**Canis lupus DDX5 Uncharacterized protein**

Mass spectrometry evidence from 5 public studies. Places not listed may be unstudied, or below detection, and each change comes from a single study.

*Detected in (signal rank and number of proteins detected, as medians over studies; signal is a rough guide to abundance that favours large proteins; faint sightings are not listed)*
• MDCK cells (Canis lupus familiaris with Influenza A virus): rank 180 of 1300 (1 study)
• SI-6 cells (Canis lupus familiaris with Influenza A virus): rank 190 of 1300 (1 study)
• endothelial colony-forming cells: rank 890 of 7200 (1 study)
• mammary tumor: rank 1200 of 2000 (1 study)

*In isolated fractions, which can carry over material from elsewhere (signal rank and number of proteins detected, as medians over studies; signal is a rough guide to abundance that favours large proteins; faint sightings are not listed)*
• dog uterine stromal cells, extracellular vesicles: rank 440 of 2200 (1 study)
• jejunum, mucus: rank 560 of 3500 (1 study)
• duodenum, mucus: rank 590 of 3300 (1 study)
• ileum, mucus: rank 660 of 3100 (1 study)
• distal colon, mucus: rank 820 of 3600 (1 study)
• proximal colon, mucus: rank 870 of 3200 (1 study)